**HMG box-containing protein C28F2.11 (SPBC28F2.11), Schizosaccharomyces pombe [Q9USU7]**

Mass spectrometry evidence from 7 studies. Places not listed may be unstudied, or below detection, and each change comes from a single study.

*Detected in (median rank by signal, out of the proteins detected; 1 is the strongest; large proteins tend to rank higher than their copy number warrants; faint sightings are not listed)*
• cultured cells [rank 600 of 1800 (4 studies, 200 to 800)]

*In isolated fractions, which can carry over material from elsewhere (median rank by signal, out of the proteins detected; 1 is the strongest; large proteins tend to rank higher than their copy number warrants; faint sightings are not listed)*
• cultured cells, culture medium [rank 200 of 2800 (1 study)]

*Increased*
• thiamine (5 h, slp1 repression) vs 0 h [fission yeast p41-nmt1:slp1 cells grown in EMM]: 1.5× (n=4)

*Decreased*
• phosphate starvation for 12 h vs phosphate-replete medium [culture medium of Schizosaccharomyces pombe cells grown in defined synthetic medium for 12 h]: 2.2× (n=3)

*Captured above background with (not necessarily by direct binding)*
• Hap2-GFP pull-down vs untagged control [anti-GFP pull-downs from fission yeast cells]: 4.1× (n=3)
• Ino80-3HA pull-down vs untagged control [anti-HA pull-downs from fission yeast cells]: 64× (n=3)
• Bin3-Protein A pull-down vs untagged control pull-down [Protein A pull-downs from Schizosaccharomyces pombe cells]: quantified only in Bin3 bait (n=2)